Saccharomyces cerevisiae LYS14 (Lysine biosynthesis regulatory protein LYS14)

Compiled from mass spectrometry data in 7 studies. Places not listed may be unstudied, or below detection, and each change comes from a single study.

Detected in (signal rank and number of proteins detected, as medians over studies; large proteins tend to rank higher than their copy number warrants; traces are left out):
- cultured cells [no. 2600 of 4100 (2 studies, 2400 to 2800)]

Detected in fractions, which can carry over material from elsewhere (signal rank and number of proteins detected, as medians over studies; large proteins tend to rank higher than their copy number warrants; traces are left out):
- cultured cells, chromatin [no. 930 of 4000 (1 study)]

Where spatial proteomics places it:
- nucleus [yeast cells]

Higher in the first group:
- ups1Δ vs wild type [Saccharomyces cerevisiae cells grown in synthetic complete glucose medium]: 2× (n=4)

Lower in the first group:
- nitrogen limitation (C/N 30) vs carbon limitation [Saccharomyces cerevisiae chemostat cultures at dilution rate 0.2 per hour]: 1.5× (n=2)
- nitrogen limitation (C/N 50) vs carbon limitation [Saccharomyces cerevisiae chemostat cultures at dilution rate 0.2 per hour]: 1.7× (n=2)

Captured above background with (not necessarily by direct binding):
- TurboID-V5-Rts3 vs TurboID-V5-Envy [streptavidin pull-downs from biotin-labelled Saccharomyces cerevisiae cells treated with rapamycin (200 ng/ml, 30 min)]: 2.6× (n=3)

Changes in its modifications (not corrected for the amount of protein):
- S11 phosphorylation (P40971): nitrogen starvation vs exponential growth, wild type [Saccharomyces cerevisiae wild-type cells grown in synthetic dextrose complete medium]: 1.8× higher (n=6)
- S22 phosphorylation (P40971): nitrogen starvation vs exponential growth, wild type [Saccharomyces cerevisiae wild-type cells grown in synthetic dextrose complete medium]: 2.3× higher (n=6)
- S67 phosphorylation (P40971): nitrogen starvation vs exponential growth, wild type [Saccharomyces cerevisiae wild-type cells grown in synthetic dextrose complete medium]: 2.6× higher (n=6)